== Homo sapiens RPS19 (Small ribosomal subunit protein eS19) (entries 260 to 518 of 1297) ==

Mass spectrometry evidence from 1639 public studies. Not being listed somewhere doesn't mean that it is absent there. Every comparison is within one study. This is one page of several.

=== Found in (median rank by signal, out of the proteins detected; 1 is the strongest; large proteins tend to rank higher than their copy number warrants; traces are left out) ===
  inner foreskin — no. 70 of 580 (1 study)
  1BR3-hTERT cells — no. 250 of 7400 (1 study)
  MCF10A cells — no. 170 of 3400 (11 studies, middle half 120 to 220)
  HMEC-1 cells — no. 170 of 3300 (1 study)
  myoblasts (Homo sapiens with Zika virus) — no. 170 of 3300 (1 study)
  pancreatic duct-like organoids — no. 210 of 5200 (2 studies, 140 to 280)
  U-87 MG cells — no. 210 of 5200 (4 studies, 110 to 660)
  cardiac endothelial cells — no. 270 of 8400 (1 study)
  SCC61 cells — no. 170 of 3300 (1 study)
  pancreatic cancer cells — no. 230 of 6300 (3 studies, 170 to 300)
  urothelial cells (Homo sapiens with BK polyomavirus) — no. 260 of 7500 (1 study)
  endothelial colony forming cells — no. 280 of 8300 (1 study)
  LP-1 cells — no. 270 of 8100 (1 study)
  bone marrow — no. 190 of 3800 (2 studies, 160 to 210)
  OE33 cells — no. 200 of 4600 (2 studies, 180 to 230)
  HGEK-16 gingival keratinocytes (Homo sapiens with Aggregatibacter aphrophilus with Aggregatibacter actinomycetemcomitans) — no. 180 of 3300 (1 study)
  LNCaP cells — no. 220 of 5000 (8 studies, middle half 170 to 290)
  cartilage chondrocytes — no. 170 of 3100 (1 study)
  SUP-T1 cells — no. 160 of 2700 (2 studies, 98 to 220)
  THP-1 cells (Homo sapiens with Mycobacterium marinum) — no. 170 of 3100 (1 study)
  HGEK-16 gingival keratinocytes — no. 170 of 3100 (1 study)
  ML-2 cells — no. 240 of 5800 (1 study)
  H226 cells — no. 170 of 3100 (1 study)
  PC-3 cells — no. 240 of 5800 (8 studies, middle half 200 to 320)
  H4 neuroglioma cells — no. 180 of 3500 (1 study)
  CD8+ T cell clones — no. 170 of 2800 (1 study)
  colon cancer cells — no. 240 of 6100 (1 study)
  MIA PaCa-2 cells — no. 220 of 5100 (13 studies, middle half 180 to 270)
  intermediate monocytes — no. 200 of 4100 (1 study)
  melanoma — no. 270 of 7300 (3 studies, 150 to 440)
  RPTEC/TERT1 cells — no. 180 of 3300 (2 studies, 100 to 260)
  iPSC-derived myoblasts — no. 240 of 5700 (1 study)
  pancreatic ductal adenocarcinoma cells — no. 120 of 1400 (1 study)
  exocrine pancreas parenchyma — no. 160 of 2500 (1 study)
  liver sinusoidal endothelial cells — no. 260 of 6800 (1 study)
  umbilical vein endothelial cells — no. 200 of 4100 (6 studies, 140 to 300)
  brainstem organoids — no. 170 of 3000 (1 study)
  SW48 cells — no. 190 of 3400 (1 study)
  tumor — no. 250 of 6200 (1 study)
  MCF7 cells — no. 210 of 4200 (37 studies, middle half 120 to 260)
  U2OS cells — no. 230 of 4800 (20 studies, middle half 170 to 380)
  iPSC-derived neurons — no. 270 of 6800 (6 studies, 70 to 760)
  pelvis bone marrow — no. 240 of 5500 (1 study)
  MDA-MB-231 cells — no. 210 of 4100 (40 studies, middle half 150 to 360)
  K562 cells — no. 250 of 5900 (23 studies, middle half 130 to 490)
  skin fibroblasts — no. 210 of 4100 (8 studies, middle half 170 to 290)
  HGEK-16 gingival keratinocytes (Homo sapiens with Aggregatibacter aphrophilus) — no. 190 of 3300 (1 study)
  HLE-B3 cells — no. 220 of 4600 (1 study)
  iPSC-derived astrocytes (Homo sapiens with JC polyomavirus) — no. 290 of 7600 (1 study)
  urothelial cells — no. 290 of 7500 (1 study)
  HCC827 cells — no. 220 of 4500 (2 studies, 150 to 290)
  A431/CCKBR cells — no. 200 of 3500 (1 study)
  valve interstitial cells — no. 290 of 7600 (1 study)
  HFF-1 cells (Homo sapiens with Human betaherpesvirus 5) — no. 240 of 5100 (1 study)
  DU145 cells — no. 260 of 6200 (2 studies, 220 to 300)
  ascending colon — no. 160 of 2300 (1 study)
  AML cells — no. 250 of 5800 (4 studies, 43 to 540)
  bone marrow plasma cells — no. 230 of 4900 (2 studies, 70 to 400)
  bone marrow mesenchymal progenitor cells — no. 200 of 3500 (1 study)
  kidney tubular epithelial cells — no. 320 of 9200 (1 study)
  SU.86.86 cells — no. 300 of 7900 (1 study)
  epithelial cells — no. 180 of 2900 (1 study)
  jejunal mucosa — no. 270 of 6400 (1 study)
  RPE1 cells — no. 180 of 3000 (6 studies, 83 to 250)
  intestinal epithelial cell monolayers — no. 250 of 5500 (1 study)
  THP-1 macrophages — no. 220 of 4000 (10 studies, middle half 180 to 300)
  BT-20 cells — no. 270 of 6000 (2 studies, 150 to 380)
  SGBS preadipocytes — no. 180 of 2600 (1 study)
  A549 cells (Homo sapiens with Severe acute respiratory syndrome coronavirus 2) — no. 220 of 4100 (4 studies, 190 to 280)
  H1944 cells — no. 180 of 2700 (1 study)
  HGEK-16 gingival keratinocytes (Homo sapiens with Aggregatibacter actinomycetemcomitans) — no. 200 of 3300 (1 study)
  renal proximal tubular epithelial cells (Homo sapiens with BK polyomavirus) — no. 300 of 7500 (1 study)
  naive T cells — no. 260 of 5400 (1 study)
  bone marrow mesenchymal stem cells — no. 220 of 4000 (3 studies, 74 to 280)
  CCRF-CEM cells — no. 220 of 3600 (1 study)
  Hs 578T cells — no. 270 of 5600 (2 studies, 190 to 350)
  activated CD4+ T cells — no. 210 of 3400 (1 study)
  MNT-1 cells — no. 270 of 5800 (2 studies, 140 to 410)
  OSU-CLL cells — no. 100 of 840 (1 study)
  EBC-1 cells — no. 260 of 5000 (2 studies, 190 to 320)
  MKL-1 cells (Homo sapiens with Merkel cell polyomavirus) — no. 230 of 3900 (1 study)
  hepatic stellate cells — no. 290 of 6400 (1 study)
  NT2-D1 cells — no. 250 of 4800 (1 study)
  NB4 cells — no. 260 of 4900 (2 studies, 180 to 330)
  TIG-3 cells — no. 300 of 6700 (1 study)
  MDA-MB-468 cells — no. 280 of 5600 (5 studies, 100 to 480)
  HFFF2 cells (Homo sapiens with Human betaherpesvirus 5) — no. 310 of 6800 (1 study)
  kidney organoids — no. 230 of 3800 (2 studies, 220 to 240)
  fibroblasts (Homo sapiens with Human betaherpesvirus 5) — no. 310 of 6900 (1 study)
  RCC4 cells — no. 300 of 6300 (1 study)
  conventional CD4+ T cells — no. 200 of 3000 (1 study)
  iPSC-derived midbrain progenitor cells — no. 300 of 6700 (1 study)
  ERα-CALUX cells — no. 260 of 4700 (1 study)
  LUHMES cells — no. 260 of 4700 (2 studies, 170 to 340)
  giant cell tumor of bone cells — no. 310 of 7000 (1 study)
  MDA-MB-415 cells — no. 240 of 4000 (1 study)
  2102Ep cells — no. 210 of 3200 (1 study)
  BT-549 cells — no. 290 of 5900 (4 studies, 120 to 620)
  pancreatic islets — no. 260 of 4700 (3 studies, 160 to 290)
  IMR-32 cells — no. 210 of 3200 (1 study)
  renal proximal tubular epithelial cells — no. 330 of 7500 (1 study)
  QH cells — no. 220 of 3500 (1 study)
  UM-UC-3 cells — no. 240 of 4100 (2 studies, 98 to 390)
  Caco-2 cells (Homo sapiens with Severe acute respiratory syndrome coronavirus 2) — no. 270 of 5100 (4 studies, 170 to 430)
  prostate cancer cells — no. 250 of 4500 (4 studies, 200 to 760)
  Calu-3 cells (Homo sapiens with Severe acute respiratory syndrome coronavirus 2) — no. 330 of 7400 (4 studies, 280 to 580)
  HCC1937 cells — no. 240 of 4100 (1 study)
  HCT-15 cells — no. 290 of 5900 (2 studies, 110 to 470)
  esophagus — no. 220 of 3400 (5 studies, 100 to 540)
  Calu-3 cells — no. 330 of 7400 (2 studies)
  HL-60 cells — no. 260 of 4600 (6 studies, 67 to 680)
  SK-N-SH cells (Homo sapiens with West Nile virus) — no. 220 of 3200 (1 study)
  iPSC-derived macrophages — no. 260 of 4500 (4 studies, 180 to 360)
  bronchial epithelial cells — no. 230 of 3700 (3 studies, 63 to 350)
  enteroids — no. 310 of 6300 (1 study)
  P12-ICHIKAWA cells — no. 220 of 3300 (1 study)
  lung tumor — no. 270 of 4700 (5 studies, 180 to 2200)
  OVCAR-8 cells — no. 300 of 6000 (3 studies, 210 to 320)
  regulatory T cells — no. 220 of 3100 (1 study)
  intestine — no. 190 of 2400 (2 studies, 170 to 210)
  NCI-H1650 cells — no. 230 of 3300 (1 study)
  differentiated SH-SY5Y cells — no. 140 of 1300 (1 study)
  PNT1A cells — no. 290 of 5300 (1 study)
  duodenum — no. 150 of 1300 (2 studies, 140 to 150)
  fibroblasts (Homo sapiens with human cytomegalovirus) — no. 320 of 6600 (1 study)
  synovial fibroblasts — no. 250 of 4100 (2 studies, 91 to 420)
  lung airway cells — no. 150 of 1500 (1 study)
  ACHN cells — no. 230 of 3400 (1 study)
  cancer cell lines — no. 330 of 6900 (2 studies, 270 to 400)
  olfactory neuroepithelial cells — no. 220 of 2900 (1 study)
  PANC-1 cells — no. 250 of 3800 (10 studies, middle half 180 to 470)
  myotubes — no. 200 of 2500 (3 studies, 200 to 360)
  mature scar — no. 150 of 1400 (1 study)
  HPAF-II cells — no. 250 of 3800 (2 studies, 160 to 340)
  podocytes — no. 210 of 2700 (2 studies, 140 to 280)
  colorectal adenoma — no. 290 of 5200 (2 studies, 260 to 330)
  CD4+ T cells — no. 210 of 2700 (5 studies, 87 to 270)
  A549 cells (Homo sapiens with Influenza B virus) — no. 300 of 5300 (1 study)
  bone marrow leukemic blasts — no. 190 of 2200 (1 study)
  skin organoid epidermis — no. 340 of 7100 (1 study)
  SK-N-SH cells (Homo sapiens with Japanese encephalitis virus) — no. 230 of 3200 (1 study)
  SK-N-SH cells — no. 240 of 3300 (1 study)
  KM12L4a cells — no. 310 of 5600 (1 study)
  pancreatic neuroendocrine neoplasm — no. 340 of 7000 (1 study)
  bone marrow mesenchymal stromal cells — no. 290 of 4800 (2 studies, 260 to 310)
  LX-2 cells — no. 350 of 7300 (2 studies, 340 to 360)
  CD3+ T cells — no. 230 of 3100 (1 study)
  NB1 cells — no. 380 of 8300 (2 studies, 240 to 510)
  MRC-5 cells (Homo sapiens with Simian adenovirus Y25 with Severe acute respiratory syndrome coronavirus 2) — no. 320 of 5900 (1 study)
  N/TERT-1 keratinocytes — no. 340 of 6900 (1 study)
  WM-266-4 cells — no. 210 of 2500 (1 study)
  PSN1 cells — no. 400 of 8900 (1 study)
  HepAD38 cells — no. 280 of 4400 (1 study)
  induced regulatory T cells — no. 250 of 3500 (1 study)
  DKFZ-BT40 cells — no. 320 of 5600 (1 study)
  PEER cells — no. 250 of 3400 (1 study)
  colorectal tumor — no. 270 of 4000 (5 studies, 200 to 660)
  bone marrow reticulocytes — no. 180 of 1700 (1 study)
  SUIT-2 cells — no. 200 of 2300 (2 studies, 200 to 210)
  breast tumor — no. 240 of 3200 (9 studies, middle half 150 to 390)
  SK-N-BE(2) cells (Homo sapiens with Human alphaherpesvirus 3) — no. 320 of 5600 (1 study)
  THP-1 macrophages (Homo sapiens with Vaccinia virus) — no. 360 of 7200 (1 study)
  GSC456 glioblastoma stem cells — no. 360 of 7000 (1 study)
  CD34+ bone marrow cells — no. 280 of 4100 (1 study)
  myoblasts — no. 220 of 2700 (2 studies, 190 to 260)
  iPSC-derived podocytes — no. 250 of 3400 (1 study)
  VCaP cells — no. 340 of 6300 (2 studies, 330 to 360)
  HK-2 cells — no. 300 of 4600 (2 studies, 160 to 440)
  coronary artery endothelial cells — no. 270 of 3900 (4 studies, 200 to 690)
  HPDE cells — no. 220 of 2500 (1 study)
  BT-474 cells — no. 330 of 5800 (4 studies, 180 to 870)
  HaCaT cells — no. 210 of 2300 (10 studies, middle half 130 to 270)
  LS1034 cells — no. 390 of 7900 (1 study)
  Caco-2 cells — no. 300 of 4500 (7 studies, 160 to 760)
  Huh7 cells (Homo sapiens with Zika virus) — no. 190 of 1800 (1 study)
  hepatic progenitor cells — no. 260 of 3400 (1 study)
  HPB-ALL cells — no. 250 of 3200 (1 study)
  neuroepithelial stem cells — no. 250 of 3200 (1 study)
  osteosarcoma cells — no. 370 of 7100 (1 study)
  HFF-1 cells (Homo sapiens with Monkeypox virus) — no. 240 of 3000 (1 study)
  peripheral blood AML blasts — no. 330 of 5500 (1 study)
  ARPE-19 cells — no. 360 of 6600 (2 studies, 230 to 500)
  oral squamous cell carcinoma tissue — no. 180 of 1700 (1 study)
  epidermis of skin equivalent — no. 270 of 3700 (1 study)
  A549 cells (Homo sapiens with Human adenovirus C serotype 5) — no. 340 of 5600 (1 study)
  THP-1 cells (Homo sapiens with Semliki Forest virus) — no. 320 of 4900 (1 study)
  prostate cancer organoids — no. 380 of 7100 (1 study)
  buccal epithelial cells — no. 95 of 440 (1 study)
  OE19 cells — no. 260 of 3200 (1 study)
  Caki-1 cells — no. 210 of 2200 (3 studies, 190 to 380)
  HSB-2 cells — no. 260 of 3300 (1 study)
  proximal colon — no. 180 of 1600 (1 study)
  diffuse intrinsic pontine glioma cells — no. 230 of 2600 (1 study)
  ECRF24 cells — no. 260 of 3300 (1 study)
  PL45 cells — no. 230 of 2500 (1 study)
  AC16 cells (Homo sapiens with Severe acute respiratory syndrome coronavirus 2) — no. 300 of 4400 (1 study)
  SNU-C5 cells (Homo sapiens with Escherichia coli) — no. 440 of 9100 (1 study)
  SNU-423 cells — no. 380 of 6600 (1 study)
  HFFF2 cells — no. 380 of 6700 (1 study)
  synovial membrane — no. 390 of 7000 (1 study)
  jejunal enterocytes — no. 370 of 6200 (1 study)
  cardiac fibroblasts — no. 260 of 3200 (2 studies, 210 to 320)
  NCI-H1568 cells — no. 400 of 7200 (1 study)
  bronchial epithelial cells (Homo sapiens with Severe acute respiratory syndrome-related coronavirus) — no. 350 of 5400 (1 study)
  colorectal cancer organoids — no. 320 of 4600 (4 studies, 300 to 340)
  bronchial epithelial cells (Homo sapiens with Severe acute respiratory syndrome coronavirus 2) — no. 340 of 5400 (1 study)
  ovarian carcinoma — no. 310 of 4400 (1 study)
  foreskin fibroblasts — no. 260 of 3000 (3 studies, 110 to 860)
  cortex-derived Silk-Ovarioids — no. 110 of 580 (1 study)
  metastatic tumor — no. 220 of 2100 (1 study)
  KBM-7 cells — no. 410 of 7500 (1 study)
  ReN-derived astrocytes — no. 230 of 2300 (1 study)
  distal colon — no. 190 of 1600 (1 study)
  SNU-C5 cells — no. 430 of 8000 (1 study)
  nasal epithelium ALI culture (Homo sapiens with Severe acute respiratory syndrome coronavirus 2) — no. 310 of 4300 (1 study)
  WaGa cells (Homo sapiens with Merkel cell polyomavirus) — no. 310 of 4200 (1 study)
  amnion — no. 220 of 2100 (1 study)
  triple-negative breast cancer cells — no. 230 of 2300 (1 study)
  C-28/I2 cells — no. 300 of 3800 (1 study)
  nasal epithelium ALI culture — no. 320 of 4300 (1 study)
  medulloblastoma — no. 420 of 7700 (2 studies, 220 to 620)
  HCC38 cells — no. 150 of 960 (1 study)
  colon goblet cells — no. 400 of 6800 (1 study)
  bile duct — no. 250 of 2800 (2 studies, 200 to 310)
  UMRC-2 cells — no. 240 of 2400 (1 study)
  LM3 cells — no. 350 of 5300 (1 study)
  CuFi-5 cells — no. 300 of 3700 (1 study)
  colon — no. 260 of 2700 (11 studies, middle half 120 to 470)
  MKN45 cells — no. 240 of 2400 (1 study)
  SK-N-SH cells (Homo sapiens with Severe acute respiratory syndrome coronavirus 2) — no. 330 of 4600 (1 study)
  T-ALL cells — no. 340 of 4800 (2 studies, 160 to 510)
  dental pulp stem cells — no. 320 of 4400 (1 study)
  liver metastasis — no. 410 of 7000 (1 study)
  LNCaP-abl cells — no. 210 of 1900 (1 study)
  dermal microvascular endothelial cells — no. 400 of 6700 (2 studies, 110 to 700)
  pelvis — no. 360 of 5400 (1 study)
  trophectoderm stem cells — no. 270 of 3000 (1 study)
  neuroblastoma cells — no. 200 of 1600 (3 studies, 42 to 630)
  iPSC-derived astrocytes — no. 410 of 6800 (4 studies, 200 to 700)
  iPSC-derived microglia — no. 340 of 4800 (4 studies, 290 to 420)
  induced neurons — no. 380 of 5900 (5 studies, 280 to 560)
  SW480 and SW620 cells — no. 300 of 3700 (1 study)
  thymus — no. 280 of 3100 (1 study)
  skin tumor — no. 300 of 3500 (2 studies, 290 to 310)
  Hep3B2.1-7 cells — no. 410 of 6600 (1 study)
  Ewing sarcoma xenograft tumors (Homo sapiens with Mus musculus) — no. 380 of 5600 (1 study)
  KYSE-270 cells — no. 460 of 8300 (1 study)
  HFFF-TERT fibroblasts (Homo sapiens with Human betaherpesvirus 5) — no. 430 of 7000 (2 studies, 380 to 470)
  92-1 cells — no. 280 of 2900 (1 study)
  H292 cells — no. 210 of 1700 (1 study)
  lung microvascular endothelial cells — no. 350 of 4600 (1 study)
  HaCaT cells (Homo sapiens with Human alphaherpesvirus 1) — no. 390 of 5800 (1 study)
  lung alveoli — no. 210 of 1700 (1 study)
  H1688 cells — no. 240 of 2200 (1 study)
  granulosa cells — no. 330 of 4000 (4 studies, 240 to 1000)
  articular cartilage — no. 320 of 3800 (2 studies, 170 to 470)
  organotypic epidermis — no. 420 of 6700 (1 study)
  articular chondrocytes — no. 330 of 4000 (2 studies, 300 to 350)
  keratinocytes — no. 330 of 4100 (6 studies, 190 to 530)